## ER-lumen versus cytosolic biotin ligase labelling in Drosophila larval fat body at the start of wing disc repair

Two proximity-labelling enzymes were expressed only in the larval fat body: BirA*G3 retained in the ER lumen, and untargeted TurboID in the cytosol and nucleus. Larvae were fed biotin and their wing imaginal discs were ablated with a temperature-sensitive diphtheria toxin. Fat bodies were taken at the start of repair, and biotinylated proteins were captured with NeutrAvidin beads.

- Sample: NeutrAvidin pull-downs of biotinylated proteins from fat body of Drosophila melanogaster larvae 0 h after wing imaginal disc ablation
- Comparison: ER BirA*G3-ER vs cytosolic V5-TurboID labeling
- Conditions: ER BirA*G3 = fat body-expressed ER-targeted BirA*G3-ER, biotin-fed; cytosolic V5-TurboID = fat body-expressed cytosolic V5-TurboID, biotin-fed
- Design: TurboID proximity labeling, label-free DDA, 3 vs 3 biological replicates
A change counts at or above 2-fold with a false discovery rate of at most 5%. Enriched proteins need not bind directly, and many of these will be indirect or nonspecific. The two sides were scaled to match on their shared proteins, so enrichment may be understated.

Of 849 proteins compared, 261 were enriched.

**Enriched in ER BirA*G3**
Gene,Protein,Fold change,Replicates agreeing
Fkbp14,Peptidylprolyl isomerase,1400×,3/3
EG:25E8.1,"CG2918, isoform A",720×,3/3
Hmu,Adipocyte plasma membrane-associated protein Hemomucin,720×,3/3
sel,Protein seele,690×,3/3
CG9911,"CG9911, isoform A",670×,3/3
boca,LDLR chaperone boca,540×,3/3
scf,Reticulocalbin-3,440×,3/3
TotA,Protein Turandot A,430×,3/3
Asph,"Aspartyl beta-hydroxylase, isoform L",310×,3/3
Dmel\CG9257,Malectin domain-containing protein,300×,3/3
Alg12,"Dol-P-Man:Man(7)GlcNAc(2)-PP-Dol alpha-1,6-mannosyltransferase",290×,3/3
Dmel\CG8507,LD29322p,260×,3/3
Creld,RE58433p,250×,3/3
Dmel\CG1371,Nodal modulator 3,210×,3/3
P58IPK,LD25575p,210×,3/3
Gp210,Nuclear pore membrane glycoprotein 210,200×,3/3
ergic53,"Ergic53, isoform A",190×,3/3
ERp60,Protein disulfide-isomerase,180×,3/3
CG31915,Glycosyltransferase 25 family member,180×,3/3
Uggt,UDP-glucose:glycoprotein glucosyltransferase,170×,3/3
Pdi,Protein disulfide-isomerase,160×,3/3
Dmel\CG6766,Endoplasmic reticulum lectin 1,160×,3/3
CG42354,"Uncharacterized protein, isoform F",150×,3/3
CG9512,"CG9512, isoform A",150×,3/3
Tango1,Transport and Golgi organization protein 1,150×,3/3
anon-WO0118547.323,Canopy b,150×,3/3
GAA1,Glycosylphosphatidylinositol anchor attachment 1 ortholog,130×,3/3
Calr,"Calreticulin, isoform B",120×,3/3
Jheh2,Epoxide hydrolase,110×,3/3
Spp,SD07518p,110×,3/3
Obp99b,GEO09079p1,93×,3/3
Sil1,Nucleotide exchange factor Sil1,76×,3/3
PEK,Eukaryotic translation initiation factor 2-alpha kinase,68×,3/3
MSBP,LD12946p,68×,3/3
Prx4,thioredoxin-dependent peroxiredoxin,63×,3/3
Dmel\CG8100,"CG8100, isoform A",58×,3/3
Dmel\CG2233,GH20802p,55×,3/3
Acsf2,"Medium-chain acyl-CoA ligase ACSF2, mitochondrial",55×,3/3
Obp99c,GEO07291p1,55×,3/3
Lsp1alpha,Larval serum protein 1 alpha chain,53×,3/3
Dmel\CG18563,LP21446p,53×,3/3
Gp93,Glycoprotein 93,51×,3/3
Dmel\CG16713,RH15675p,49×,3/3
CaBP1,Protein disulfide-isomerase A6 homolog,45×,3/3
Tep2,CD109 antigen,41×,3/3
NUCB1,Nucleobindin 1,40×,3/3
Hrd3,"Hrd3, isoform A",37×,3/3
IM33,"Immune induced molecule 33, isoform A",32×,3/3
Fbp1,Fat-body protein 1,29×,3/3
Fer2LCH,Ferritin,29×,3/3
lectin-28C,Lectin type C,29×,3/3
l(1)G0320,Translocon-associated protein subunit alpha,28×,3/3
PH4alphaEFB,Prolyl 4-hydroxylase alpha-related protein PH4[alpha]EFB,28×,3/3
Col4a1,Collagen alpha-1(IV) chain,27×,3/3
Torsin,Torsin-like protein,26×,3/3
Tm1,RE08101p,26×,3/3
CG17465,LD18032p,26×,3/3
CG30091,Peptidase S1 domain-containing protein,26×,3/3
vkg,"Viking, isoform A",25×,3/3
CG3887,"CG3887, isoform B",24×,3/3
alpha-Man-Ib,"alpha-1,2-Mannosidase",23×,2/2
CG2118,"CG2118, isoform A",22×,3/3
BEST:LD29996,GH21273p,21×,3/3
Tig,"Tiggrin, isoform B",20×,3/3
pdgy,Luciferin 4-monooxygenase,19×,3/3
Lsp1beta,"Larval serum protein 1 beta, isoform B",19×,3/3
Etf-QO,"Electron transfer flavoprotein-ubiquinone oxidoreductase, isoform A",17×,3/3
Ppn,Papilin,17×,3/3
Pal1,peptidylamidoglycolate lyase,16×,3/3
Lsp1gamma,Larval serum protein 1 gamma chain,16×,3/3
Nab2,Zinc finger CCCH domain-containing protein 14,15×,3/3
Msr-110,"Msr-110, isoform C",15×,3/3
CG4972-RA,Nicalin,15×,3/3
trol,"Terribly reduced optic lobes, isoform AI",14×,3/3
Dmel\CG6067,Peptidase S1 domain-containing protein,14×,3/3
NTPase,"NTPase, isoform F",14×,3/3
Pepck2,Phosphoenolpyruvate carboxykinase [GTP],12×,3/3
PCB,Pyruvate carboxylase,11×,3/3
CG12213,"Uncharacterized protein, isoform C",11×,3/3
LRP1,"LDL receptor protein 1, isoform F",10×,3/3
Dmel\CG3534,Xylulose kinase,10×,3/3
Ero1L,Ero1-like protein,10×,3/3
kst,"Karst, isoform E",9.8×,3/3
CG6415,Aminomethyltransferase,9.8×,3/3
RpL27A,Large ribosomal subunit protein uL15,9.8×,3/3
Lsp2,"Larval serum protein 2, isoform B",9.6×,3/3
apolpp,Apolipophorins,9.4×,3/3
Fer1HCH,Ferritin heavy chain,9.4×,3/3
Edem2,"alpha-1,2-Mannosidase",9.3×,3/3
D2hgdh,"CG3835, isoform A",9.1×,3/3
CG1354,Obg-like ATPase 1,8.6×,3/3
Pgant5,Polypeptide N-acetylgalactosaminyltransferase 5,8.5×,3/3
Prosbeta2,Proteasome subunit beta type,8.4×,3/3
CG17896,"Probable methylmalonate-semialdehyde/malonate-semialdehyde dehydrogenase [acylating], mitochondrial",8.2×,3/3
CG5599,Dihydrolipoamide acetyltransferase component of pyruvate dehydrogenase complex,8.2×,3/3
Pgk,Phosphoglycerate kinase,8×,3/3
RpL36A,IP17351p,8×,3/3
RpL8,Large ribosomal subunit protein uL2,7.9×,3/3
Uev1A,GEO06356p1,7.8×,3/3
Cnx99A,"Calnexin 99A, isoform A",7.8×,3/3
tyf,"Twenty-four, isoform B",7.5×,3/3
Mtap,S-methyl-5'-thioadenosine phosphorylase,7.5×,3/3
RpL32,Large ribosomal subunit protein eL32,7.4×,3/3
Irc,GH11385p,7.3×,3/3
RpL27,60S ribosomal protein L27,7.3×,3/3
RpL7,"Ribosomal protein L7, isoform B",7.2×,3/3
Tmem131,Transmembrane protein 131 homolog,7.2×,3/3
RpL37A,GEO09637p1,7×,3/3
RpL35,Large ribosomal subunit protein uL29,6.9×,3/3
His4,Histone H4,6.8×,3/3
RpL13A,Large ribosomal subunit protein uL13,6.8×,3/3
Nup153,"Nucleoporin 153kD, isoform D",6.6×,3/3
GstD4,Glutathione S-transferase D4,6.6×,3/3
Sccpdh2,RH49330p,6.6×,3/3
RpL23A,FI01658p,6.4×,3/3
RpL4,Large ribosomal subunit protein uL4,6.4×,3/3
Cdc5,"Cell division cycle 5, isoform A",6.3×,3/3
Hn,Protein henna,6×,3/3
RpL18,"Ribosomal protein L18, isoform B",5.9×,3/3
Ars2,Serrate RNA effector molecule homolog,5.8×,3/3
RpL34b,Large ribosomal subunit protein eL34,5.8×,3/3
RpL6,Large ribosomal subunit protein eL6,5.8×,3/3
Bruce,"BIR repeat containing ubiquitin-conjugating enzyme, isoform B",5.8×,3/3
CG15099,"Uncharacterized protein, isoform B",5.7×,3/3
RpL37-1,Large ribosomal subunit protein eL37A,5.7×,3/3
RpL14,Large ribosomal subunit protein eL14,5.7×,3/3
RpL18A,Large ribosomal subunit protein eL20,5.7×,3/3
His3.3A,Histone H3,5.7×,3/3
Stt3B,Oligosaccharyl transferase 3,5.6×,3/3
nrm,Nurim homolog,5.6×,3/3
Scsalpha1,"Succinate--CoA ligase [ADP/GDP-forming] subunit alpha, mitochondrial",5.6×,3/3
14-3-3zeta,"14-3-3zeta, isoform K",5.6×,3/3
RpL26,GEO07453p1,5.5×,3/3
Tmem214,AT01533p,5.5×,3/3
ND-39,"NADH dehydrogenase (Ubiquinone) 39 kDa subunit, isoform A",5.4×,3/3
RpL28,Large ribosomal subunit protein eL28,5.3×,3/3
RpL34a,Large ribosomal subunit protein eL34,5.2×,3/3
Ptp61F,Tyrosine-protein phosphatase non-receptor type 61F,5.1×,3/3
ACC,"Acetyl-CoA carboxylase, isoform A",5×,3/3
c62E-15,Purine nucleoside phosphorylase,5×,3/3
Mtp,Microsomal triacylglycerol transfer protein,4.8×,3/3
Hsp83,Heat shock protein 83,4.7×,3/3
RpS18,Small ribosomal subunit protein uS13,4.7×,3/3
RpS26,40S ribosomal protein S26,4.5×,3/3
wal,Electron transfer flavoprotein subunit alpha,4.5×,3/3
HBS1,Protein HBS1,4.4×,3/3
Reg-2,Rhythmically expressed gene 2 protein,4.3×,3/3
CG7920,"CG7920, isoform A",4.3×,3/3
Saf-B,"Scaffold attachment factor B, isoform B",4.3×,3/3
CG8939,Putative rRNA methyltransferase,4.2×,3/3
Fundc1,RE45833p,4.2×,3/3
faf,Probable ubiquitin carboxyl-terminal hydrolase FAF,4.2×,3/3
RpL13,60S ribosomal protein L13,4.2×,3/3
Cyp28d1,Probable cytochrome P450 28d1,4.2×,3/3
RpL15,Ribosomal protein L15,4×,3/3
Rho1,Ras-like GTP-binding protein Rho1,4×,3/3
CSN7,COP9 signalosome complex subunit 7,4×,3/3
RpL7A,"Ribosomal protein L7A, isoform E",3.9×,3/3
AGO2,Protein argonaute-2,3.9×,3/3
OstDelta,Dolichyl-diphosphooligosaccharide--protein glycosyltransferase subunit 2,3.9×,3/3
Eno,Enolase,3.8×,3/3
Hsc70-3,"Heat shock 70-kDa protein cognate 3, isoform E",3.8×,3/3
Dmel\CG17593,PAT complex subunit CCDC47,3.8×,3/3
His2B,Histone H2B,3.7×,3/3
Ire1,Inositol-requiring enzyme-1,3.5×,3/3
RpL19,Large ribosomal subunit protein eL19,3.5×,3/3
RpS3A,Small ribosomal subunit protein eS1,3.4×,3/3
Dmel\CG10184,LD34157p,3.4×,3/3
RpL21,Large ribosomal subunit protein eL21,3.4×,3/3
RpS17,Small ribosomal subunit protein eS17,3.2×,3/3
RpL36,Large ribosomal subunit protein eL36,3.2×,3/3
Stt3A,"CG1518, isoform A",3.2×,3/3
RpL35A,Large ribosomal subunit protein eL33,3.2×,3/3
RpS13,Small ribosomal subunit protein uS15,3.1×,3/3
RpL5,Large ribosomal subunit protein uL18,3.1×,3/3
CG3702,"CG3702, isoform A",3.1×,3/3
Dmel\CG13850,GH07286p,3.1×,3/3
Irp-1B,Aconitate hydratase,3.1×,3/3
CG3011,Serine hydroxymethyltransferase,3×,3/3
Gapdh1,Glyceraldehyde-3-phosphate dehydrogenase 1,3×,3/3
CG3036,"CG3036, isoform A",2.9×,3/3
Tapdelta,Translocon-associated protein subunit delta,2.9×,3/3
Cyt-b5-r,Cytochrome b5-related protein,2.9×,3/3
Lsd-1,Lipid storage droplets surface-binding protein 1,2.8×,3/3
CG33303,Dolichyl-diphosphooligosaccharide--protein glycosyltransferase subunit 1,2.8×,3/3
Act42A,Actin-42A,2.8×,3/3
Dic1,BcDNA.GH02431,2.8×,3/3
Dmel\CG3008,Serine/threonine-protein kinase RIO3,2.8×,3/3
RpS4,Small ribosomal subunit protein eS4,2.7×,3/3
Galk,GH11113p,2.7×,3/3
RpS24,40S ribosomal protein S24,2.6×,3/3
Tpi,Triosephosphate isomerase,2.6×,3/3
Idh3a,"Probable isocitrate dehydrogenase [NAD] subunit alpha, mitochondrial",2.6×,3/3
colt,Congested-like trachea protein,2.6×,3/3
scu,3-hydroxyacyl-CoA dehydrogenase type-2,2.6×,3/3
RpS9,Small ribosomal subunit protein uS4,2.6×,3/3
26-29-p,26-29kD-proteinase,2.6×,3/3
L2HGDH,"L-2-hydroxyglutarate dehydrogenase, mitochondrial",2.6×,3/3
Dmel\CG7011,Endoplasmic reticulum-Golgi intermediate compartment protein 3,2.5×,2/2
RpS29,Small ribosomal subunit protein uS14,2.5×,3/3
RpL30,Large ribosomal subunit protein eL30,2.5×,3/3
EG:BACR19J1.2,"CG5254, isoform A",2.5×,3/3
bgm,"Bubblegum, isoform C",2.5×,3/3
CG9396-RA,Mitochondrial pyruvate carrier,2.5×,3/3
Sucb,Succinate--CoA ligase,2.5×,3/3
Act87E,"Actin 87E, isoform C",2.5×,3/3
mt:CoII,Cytochrome c oxidase subunit 2,2.4×,3/3
RpS23,Small ribosomal subunit protein uS12,2.4×,3/3
spidey,RH59310p,2.4×,3/3
CG8051,"CG8051, isoform A",2.4×,3/3
RpL17,Large ribosomal subunit protein uL22,2.4×,3/3
RpS5a,"Ribosomal protein S5a, isoform B",2.4×,3/3
Gapdh2,Glyceraldehyde-3-phosphate dehydrogenase 2,2.4×,3/3
RpL11,"Ribosomal protein L11, isoform B",2.4×,3/3
mys,Integrin beta,2.3×,3/3
CG17691,"2-oxoisovalerate dehydrogenase subunit beta, mitochondrial",2.3×,3/3
KdelR,ER lumen protein-retaining receptor,2.3×,3/3
ox,Cytochrome b-c1 complex subunit 9,2.3×,3/3
RpS8,40S ribosomal protein S8,2.3×,3/3
RpS16,Small ribosomal subunit protein uS9,2.3×,3/3
ATPsynbeta,ATP synthase subunit beta,2.3×,3/3
Ost48,Dolichyl-diphosphooligosaccharide--protein glycosyltransferase 48 kDa subunit,2.3×,3/3
pug,"C-1-tetrahydrofolate synthase, cytoplasmic",2.3×,3/3
RpS15Aa,GEO07866p1,2.3×,3/3
RpL9,"Ribosomal protein L9, isoform C",2.3×,3/3
Cyp12d1-p,"Probable cytochrome P450 12d1 proximal, mitochondrial",2.3×,3/3
RpS28b,Small ribosomal subunit protein eS28,2.3×,3/3
fon,"Fondue, isoform B",2.3×,3/3
RpS27A,Ubiquitin-ribosomal protein eS31 fusion protein,2.2×,3/3
CG6543,"CG6543, isoform A",2.2×,3/3
Rack1,"Receptor of activated protein kinase C 1, isoform C",2.2×,3/3
ATPsyngamma,"ATP synthase subunit gamma, mitochondrial",2.2×,3/3
Ak3,"GTP:AMP phosphotransferase, mitochondrial",2.2×,3/3
RpL3,Large ribosomal subunit protein uL3,2.2×,3/3
RpL10,Large ribosomal subunit protein uL16,2.2×,3/3
bbc,"Bb in a boxcar, isoform C",2.2×,2/2
RpS11,Small ribosomal subunit protein uS17,2.2×,3/3
RpL31,Large ribosomal subunit protein eL31,2.2×,3/3
RpL12,Large ribosomal subunit protein uL11,2.1×,3/3
RpL23,Large ribosomal subunit protein uL14,2.1×,3/3
twr,Signal peptidase complex catalytic subunit SEC11,2.1×,3/3
RpS14b,GEO12513p1,2.1×,3/3
CG3609,"CG3609, isoform A",2.1×,3/3
RpS6,Small ribosomal subunit protein eS6,2.1×,3/3
Cyp12a4,"Probable cytochrome P450 12a4, mitochondrial",2.1×,3/3
Cyp9b2,Cytochrome P450 9b2,2.1×,3/3
Rap1,Ras-related protein Rap1,2.1×,3/3
Dad1,Dolichyl-diphosphooligosaccharide--protein glycosyltransferase subunit DAD1,2×,3/3
CG7556,"CG7556, isoform A",2×,3/3
Sply,Sphingosine-1-phosphate lyase,2×,3/3
RpS27,40S ribosomal protein S27,2×,3/3

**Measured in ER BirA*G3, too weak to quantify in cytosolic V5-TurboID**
Symbol,Description,Replicates detected
prtp,Thioredoxin domain-containing protein 5 homolog,3/3
CG42336,"Uncharacterized protein, isoform E",3/3
CG17271,"Uncharacterized protein, isoform A",3/3
GlcAT-I,Galactosylgalactosylxylosylprotein 3-beta-glucuronosyltransferase I,3/3
GCS1,"Glucosidase 1, isoform B",3/3
CG5390-RA,"CG5390, isoform A",3/3
Manf,Mesencephalic astrocyte-derived neurotrophic factor homolog,3/3
CG9691,"CG9691, isoform A",3/3
CG11898,Uncharacterized protein,3/3
Glg1,"Golgi complex-localized glycoprotein 1, isoform B",3/3

The ER construct favours lumenal chaperones and folding enzymes. It also favours glycosylation machinery such as Alg12, Uggt, GCS1 and the GPI transamidase subunit GAA1, along with export factors Tango1 and ergic53. Turandot A, a secreted stress-induced humoral protein of the fat body, is among the most enriched.